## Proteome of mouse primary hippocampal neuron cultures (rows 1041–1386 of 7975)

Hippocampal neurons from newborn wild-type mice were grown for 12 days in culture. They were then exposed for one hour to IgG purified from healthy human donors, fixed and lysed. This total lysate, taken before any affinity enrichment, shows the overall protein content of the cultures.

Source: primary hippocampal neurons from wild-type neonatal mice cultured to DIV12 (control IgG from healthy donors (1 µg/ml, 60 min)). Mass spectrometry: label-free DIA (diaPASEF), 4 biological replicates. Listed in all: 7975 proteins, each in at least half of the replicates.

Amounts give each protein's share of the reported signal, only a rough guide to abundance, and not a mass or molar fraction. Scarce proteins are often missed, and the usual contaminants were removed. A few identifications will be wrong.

Rank	Gene name	Accession	Share (%)
1041	Rps28	P62858	0.02
1042	Strn	O55106	0.02
1043	Psmb1	O09061	0.02
1044	Epn2	Q8CHU3	0.02
1045	Sgip1	Q8VD37	0.02
1046	Snrpd2	P62317	0.02
1047	Qki	Q9QYS9	0.02
1048	Tpp2	Q64514	0.02
1049	Syngr1	O55100	0.02
1050	Opcml	G5E8G3	0.02
1051	Pgd	Q9DCD0	0.02
1052	Nucb2	P81117	0.02
1053	Ykt6	Q9CQW1	0.02
1054	Cotl1	Q9CQI6	0.02
1055	Tmem126a	Q9D8Y1	0.02
1056	Rap2b	P61226	0.02
1057	Grb2	Q60631	0.02
1058	Nedd4	P46935	0.02
1059	Synpr	Q8BGN8	0.02
1060	Brox	Q8K2Q7	0.02
1061	Pcdh1	Q8CFX3	0.02
1062	Capn5	O08688	0.02
1063	Pfkl	P12382	0.02
1064	Sod1	P08228	0.02
1065	Fam162a	Q9D6U8	0.02
1066	Sugt1	Q9CX34	0.02
1067	Add3	Q9QYB5	0.02
1068	Ddx17	Q501J6	0.02
1069	Slc4a10	Q5DTL9	0.02
1070	Srgap2	Q91Z67	0.02
1071	Ppp1cc	P63087	0.02
1072	Acadvl	P50544	0.02
1073	Dhcr7	O88455	0.02
1074	Napa	Q9DB05	0.02
1075	Slc32a1	O35633	0.02
1076	Hmgcs1	Q8JZK9	0.02
1077	Olfm1	O88998	0.02
1078	Ap1m1	P35585	0.02
1079	Mapk8ip3	Q9ESN9	0.02
1080	Aldh7a1	Q9DBF1	0.019
1081	Erp44	Q9D1Q6	0.019
1082	Prep	Q9QUR6	0.019
1083	Blmh	Q8R016	0.019
1084	Epn1	Q80VP1	0.019
1085	Hspa2	P17156	0.019
1086	Tmed7	D3YZZ5	0.019
1087	Ap1g1	P22892	0.019
1088	Pin1	Q9QUR7	0.019
1089	Rps12	P63323	0.019
1090	Timm44	O35857	0.019
1091	Ppid	Q9CR16	0.019
1092	Naa15	Q80UM3	0.019
1093	Adap1	E9PY16	0.019
1094	Memo1	Q91VH6	0.019
1095	Eif3b	Q8JZQ9	0.019
1096	Eif3h	Q91WK2	0.019
1097	Snrpb	P27048	0.019
1098	Taldo1	Q93092	0.019
1099	Ahcy	P50247	0.019
1100	Psma3	O70435	0.019
1101	Prkcb	P68404	0.019
1102	Glo1	Q9CPU0	0.019
1103	Gnaz	O70443	0.019
1104	Cpd	O89001	0.019
1105	Cox7a2	P48771	0.019
1106	Vta1	Q9CR26	0.019
1107	Hepacam	Q640R3	0.019
1108	Prkca	P20444	0.019
1109	Cyb5a	P56395	0.019
1110	Nfasc	Q810U3	0.019
1111	Dpp6	Q9Z218	0.019
1112	Ilf2	Q9CXY6	0.019
1113	Plppr4	Q7TME0	0.019
1114	Ogdhl	B2RXT3	0.019
1115	Adrm1	Q9JKV1	0.019
1116	Asrgl1	Q8C0M9	0.019
1117	Prxl2b	Q9DB60	0.019
1118	Nsfl1c	Q9CZ44	0.019
1119	Elavl1	P70372	0.019
1120	Mtch1	Q791T5	0.019
1121	Ndufa5	Q9CPP6	0.019
1122	Klc2	O88448	0.019
1123	Carhsp1	Q9CR86	0.018
1124	Ssr4	Q62186	0.018
1125	Eif3l	Q8QZY1	0.018
1126	Snrnp70	Q62376	0.018
1127	Homer1	Q9Z2Y3	0.018
1128	Gatd1	Q8BFQ8	0.018
1129	Gnb5	P62881	0.018
1130	Fis1	Q9CQ92	0.018
1131	Cept1	Q8BGS7	0.018
1132	Atad3a	Q925I1	0.018
1133	Nrp2	O35375	0.018
1134	Oxsr1	Q6P9R2	0.018
1135	Sf3b3	Q921M3	0.018
1136	Sar1b	Q9CQC9	0.018
1137	Psat1	Q99K85	0.018
1138	Ptges3	Q9R0Q7	0.018
1139	Psmb6	Q60692	0.018
1140	Csde1	Q91W50	0.018
1141	Pycr2	Q922Q4	0.018
1142	Ndel1	Q9ERR1	0.018
1143	Arcn1	Q5XJY5	0.018
1144	Gemin5	Q8BX17	0.018
1145	Phf24	Q80TL4	0.018
1146	Trim3	Q9R1R2	0.018
1147	Epha4	Q03137	0.018
1148	Mapk3	Q63844	0.018
1149	Akr7a2	Q8CG76	0.018
1150	Mapk8	Q91Y86	0.018
1151	Camk2d	Q6PHZ2	0.018
1152	Vac14	Q80WQ2	0.018
1153	Cyfip1	Q7TMB8	0.018
1154	Fech	P22315	0.018
1155	Necab2	Q91ZP9	0.018
1156	Rcn2	Q8BP92	0.018
1157	Pclo	Q9QYX7	0.018
1158	Git1	Q68FF6	0.018
1159	Map1s	Q8C052	0.018
1160	Sbf1	Q6ZPE2	0.018
1161	Preb	Q9WUQ2	0.018
1162	Capza1	P47753	0.018
1163	Ak5	Q920P5	0.018
1164	Mmut	P16332	0.018
1165	Sdcbp	O08992	0.018
1166	Gabarapl1	Q8R3R8	0.018
1167	Cab39l	Q9DB16	0.018
1168	Acsbg1	Q99PU5	0.018
1169	Cacna2d1	O08532	0.018
1170	Ndufab1	Q9CR21	0.017
1171	Rheb	Q921J2	0.017
1172	Rpl37a	P61514	0.017
1173	Erc1	Q99MI1	0.017
1174	Eloc	P83940	0.017
1175	Dctn4	Q8CBY8	0.017
1176	Ap3s1	Q9DCR2	0.017
1177	Gad1	P48318	0.017
1178	Srgap3	Q812A2	0.017
1179	Faf2	Q3TDN2	0.017
1180	Nipsnap2	O55126	0.017
1181	Kcnab2	P62482	0.017
1182	Cdipt	Q8VDP6	0.017
1183	Scarb2	O35114	0.017
1184	Cse1l	Q9ERK4	0.017
1185	Psmd12	Q9D8W5	0.017
1186	Hnrnph2	P70333	0.017
1187	Ap3m1	Q9JKC8	0.017
1188	Dnaja2	Q9QYJ0	0.017
1189	Coro2b	Q8BH44	0.017
1190	H2ac21	Q64522	0.017
1191	Prdx4	O08807	0.017
1192	Rps26	P62855	0.017
1193	Atp6ap1	Q9R1Q9	0.017
1194	Rpl35a	O55142	0.017
1195	Sf1	Q64213	0.017
1196	Inpp4a	Q9EPW0	0.017
1197	Arpc5	Q9CPW4	0.017
1198	Hibch	Q8QZS1	0.017
1199	Scn2a	B1AWN6	0.017
1200	Mogs	Q80UM7	0.017
1201	Uqcrq	Q9CQ69	0.017
1202	Ruvbl1	P60122	0.017
1203	Atxn2l	Q7TQH0	0.017
1204	Emc7	Q9EP72	0.017
1205	Pcyox1	Q9CQF9	0.017
1206	Arl6ip1	Q9JKW0	0.017
1207	Madd	Q80U28	0.017
1208	Eef1b	O70251	0.017
1209	U2af1	Q9D883	0.017
1210	Txnl1	Q8CDN6	0.017
1211	Fkbp1a	P26883	0.017
1212	Ubr4	A2AN08	0.017
1213	Pccb	Q99MN9	0.017
1214	Snx4	Q91YJ2	0.017
1215	Rab21	P35282	0.017
1216	Mat2a	Q3THS6	0.017
1217	Etf1	Q8BWY3	0.017
1218	Sacm1l	Q9EP69	0.017
1219	Rph3a	P47708	0.017
1220	Ndufs4	Q9CXZ1	0.017
1221	Mpst	Q99J99	0.017
1222	Naxd	Q9CZ42	0.017
1223	Plppr2	Q8VCY8	0.016
1224	Cul3	Q9JLV5	0.016
1225	Gpt2	Q8BGT5	0.016
1226	Nln	Q91YP2	0.016
1227	Tpd52l2	Q9CYZ2	0.016
1228	Gspt1	Q8R050	0.016
1229	Pcyox1l	Q8C7K6	0.016
1230	Vps51	Q3UVL4	0.016
1231	Top2b	Q64511	0.016
1232	Rab5a	Q9CQD1	0.016
1233	Tbc1d24	Q3UUG6	0.016
1234	Tnpo2	Q99LG2	0.016
1235	Snx6	Q6P8X1	0.016
1236	Rhot1	Q8BG51	0.016
1237	Tsg101	Q61187	0.016
1238	Fkbp8	O35465	0.016
1239	Dcc	P70211	0.016
1240	Ppa1	Q9D819	0.016
1241	Csnk2b	P67871	0.016
1242	Xpo1	Q6P5F9	0.016
1243	Hibadh	Q99L13	0.016
1244	Psmd4	O35226	0.016
1245	Ppfia3	P60469	0.016
1246	Scamp3	O35609	0.016
1247	Vcpip1	Q8CDG3	0.016
1248	Gng3	P63216	0.016
1249	Gabra5	Q8BHJ7	0.016
1250	H1-3	P43277	0.016
1251	Fubp1	Q91WJ8	0.016
1252	Pgam5	Q8BX10	0.016
1253	Ipo7	Q9EPL8	0.016
1254	Ptk2b	Q9QVP9	0.016
1255	Ide	Q9JHR7	0.016
1256	Manf	Q9CXI5	0.016
1257	Chd4	Q6PDQ2	0.016
1258	Baiap2	Q8BKX1	0.016
1259	Dclk2	Q6PGN3	0.016
1260	Septin8	Q8CHH9	0.016
1261	Atic	Q9CWJ9	0.016
1262	Slc6a6	O35316	0.016
1263	Spcs1	Q9D958	0.016
1264	Ube2o	Q6ZPJ3	0.016
1265	Chchd6	Q91VN4	0.016
1266	Ivd	Q9JHI5	0.016
1267	Chchd3	Q9CRB9	0.016
1268	Ctnnd1	P30999	0.016
1269	Hdgf	P51859	0.016
1270	Dnajb11	Q99KV1	0.016
1271	Qars1	Q8BML9	0.016
1272	Akt3	Q9WUA6	0.016
1273	SWISS-PROT:P13647	CON37	0.016
1274	Pde1a	Q61481	0.016
1275	Rpl22	P67984	0.016
1276	Adss2	P46664	0.016
1277	Tom1l2	Q5SRX1	0.016
1278	Hint2	Q9D0S9	0.016
1279	Tmem132a	Q922P8	0.016
1280	Pfdn1	Q9CWM4	0.016
1281	Ugp2	Q91ZJ5	0.016
1282	Sec61a1	P61620	0.016
1283	Rad23b	P54728	0.016
1284	Mtx2	O88441	0.016
1285	Gabarapl2	P60521	0.016
1286	Hnrnpll	Q921F4	0.016
1287	Prkcsh	O08795	0.016
1288	Tm9sf4	Q8BH24	0.016
1289	Chl1	P70232	0.015
1290	Ndufs5	Q99LY9	0.015
1291	Pdk1	Q8BFP9	0.015
1292	Tsfm	Q9CZR8	0.015
1293	Erlin2	Q8BFZ9	0.015
1294	Nceh1	Q8BLF1	0.015
1295	Anxa7	Q07076	0.015
1296	Wdr13	Q91V09	0.015
1297	Elp1	Q7TT37	0.015
1298	Mtnd4	P03911	0.015
1299	Trim46	Q7TNM2	0.015
1300	Tmem167a	Q9CR64	0.015
1301	Myh9	Q8VDD5	0.015
1302	Pdxp	P60487	0.015
1303	Ncln	Q8VCM8	0.015
1304	Sec11c	Q9D8V7	0.015
1305	Hdhd2	Q3UGR5	0.015
1306	Agpat4	Q8K4X7	0.015
1307	Rabl6	Q5U3K5	0.015
1308	Txndc17	Q9CQM5	0.015
1309	Slc27a1	Q60714	0.015
1310	Safb	D3YXK2	0.015
1311	Tst	P52196	0.015
1312	Cyria	Q8BHZ0	0.015
1313	Mtmr2	Q9Z2D1	0.015
1314	Mrps35	Q8BJZ4	0.015
1315	Agpat3	Q9D517	0.015
1316	Copz1	P61924	0.015
1317	Ociad2	Q9D8W7	0.015
1318	Mblac2	Q8BL86	0.015
1319	Me1	P06801	0.015
1320	Bpnt1	Q9Z0S1	0.015
1321	Rab5b	P61021	0.015
1322	Adgrl1	Q80TR1	0.015
1323	Cox6a1	P43024	0.015
1324	Mtnd1	P03888	0.015
1325	Arhgef2	Q60875	0.015
1326	Cbx5	Q61686	0.015
1327	Anxa2	P07356	0.015
1328	Ipo4	Q8VI75	0.015
1329	Decr1	Q9CQ62	0.015
1330	Ppp2r2a	Q6P1F6	0.015
1331	Stx7	O70439	0.015
1332	Ebp	P70245	0.015
1333	Endod1	Q8C522	0.015
1334	Reep5	Q60870	0.015
1335	Apoo	Q9DCZ4	0.015
1336	Caskin1	Q6P9K8	0.015
1337	Camk4	P08414	0.015
1338	Scg2	Q03517	0.015
1339	Hmgcl	P38060	0.015
1340	Afg3l2	Q8JZQ2	0.015
1341	Cnksr2	Q80YA9	0.015
1342	Pdcd6	P12815	0.015
1343	Gpc4	P51655	0.015
1344	Kif1a	P33173	0.015
1345	Ranbp1	P34022	0.015
1346	Coasy	Q9DBL7	0.015
1347	Glod4	Q9CPV4	0.015
1348	Fkbp3	Q62446	0.015
1349	Mpp2	Q9WV34	0.015
1350	Csnk1a1	Q8BK63	0.015
1351	Epm2aip1	Q8VEH5	0.015
1352	Itfg1	Q99KW9	0.015
1353	Ank3	G5E8K5	0.015
1354	Galnt17	Q7TT15	0.015
1355	Hmox1	P14901	0.015
1356	Acadsb	Q9DBL1	0.015
1357	Rabgap1	A2AWA9	0.015
1358	Agfg1	Q8K2K6	0.015
1359	Rbm3	O89086	0.015
1360	Prkar1b	P12849	0.015
1361	Srm	Q64674	0.015
1362	Lpcat1	Q3TFD2	0.015
1363	Srsf6	Q3TWW8	0.015
1364	Hdgfl3	Q9JMG7	0.015
1365	Ube2m	P61082	0.015
1366	Cacng8	Q8VHW2	0.015
1367	Ipo9	Q91YE6	0.015
1368	Rbm14	Q8C2Q3	0.015
1369	Prrc2a	Q7TSC1	0.015
1370	Hgs	Q99LI8	0.015
1371	Bclaf1	Q8K019	0.015
1372	Ndufaf4	Q9D1H6	0.015
1373	Mcts1	Q9DB27	0.015
1374	Atcay	Q8BHE3	0.015
1375	Afdn	Q9QZQ1	0.015
1376	Rap1b	Q99JI6	0.015
1377	Actr10	Q9QZB7	0.015
1378	Prps1	Q9D7G0	0.015
1379	Clcn6	O35454	0.014
1380	Pfdn5	Q9WU28	0.014
1381	Brk1	Q91VR8	0.014
1382	Mta1	Q8K4B0	0.014
1383	Elob	P62869	0.014
1384	Psmd8	Q9CX56	0.014
1385	Ap3m2	Q8R2R9	0.014
1386	Map2k4	P47809	0.014